SWAP70, Switching B cell complex subunit SWAP70 in Sus scrofa

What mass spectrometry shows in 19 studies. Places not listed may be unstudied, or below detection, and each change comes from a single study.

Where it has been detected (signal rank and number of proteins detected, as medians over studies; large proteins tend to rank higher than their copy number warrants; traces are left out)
- anterior pituitary cells	no. 870 of 6400 (1 study)
- endometrium	no. 810 of 5100 (1 study)
- IPEC-J2 cells (Sus scrofa with Salmonella enterica)	no. 620 of 2100 (1 study)
- IPEC-J2 cells	no. 670 of 2000 (1 study)
- lung	no. 1100 of 4600 (1 study)
- peripheral blood mononuclear cells	no. 1000 of 2800 (1 study)
- distal colon	no. 1200 of 3200 (1 study)
- right atrium	no. 1500 of 5200 (1 study)
- right ventricle	no. 1500 of 5000 (1 study)
- left ventricle	no. 1600 of 5000 (1 study)
- artery	no. 1100 of 2100 (1 study)
- lung lower lobe	no. 1400 of 3200 (1 study)
- left atrium	no. 1800 of 5200 (1 study)
- lung	no. 2000 of 6100 (1 study)
- pancreatic ductal organoids	no. 2500 of 8300 (1 study)
- caudate nucleus	no. 2000 of 5100 (1 study)
- lung upper lobe	no. 1600 of 2900 (1 study)
- pituitary gland	no. 2500 of 6400 (1 study)
- airway leukocytes	no. 1500 of 2400 (1 study)
- cerebral cortex	no. 2200 of 4600 (1 study)
- longissimus dorsi muscle	no. 2400 of 5100 (1 study)
- ileum	no. 1900 of 3300 (1 study)
- stomach pylorus	no. 1900 of 3000 (1 study)
- duodenum	no. 2100 of 3500 (1 study)
- kidney	no. 2300 of 3300 (1 study)
- pancreas	no. 3600 of 6500 (2 studies, 3200 to 4000)
- liver	no. 3400 of 5600 (1 study)